## BABAM1 – BRISC and BRCA1 A complex member 1 in Chlorocebus sabaeus

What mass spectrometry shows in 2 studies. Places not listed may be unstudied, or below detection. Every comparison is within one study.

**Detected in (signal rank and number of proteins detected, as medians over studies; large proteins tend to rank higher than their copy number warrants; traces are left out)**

COS-7 cells; no. 3900 of 7900 (1 study)
Vero E6 cells (Chlorocebus sabaeus with Severe acute respiratory syndrome coronavirus 2); no. 4000 of 6100 (1 study)
Vero E6 cells; no. 4000 of 6100 (1 study)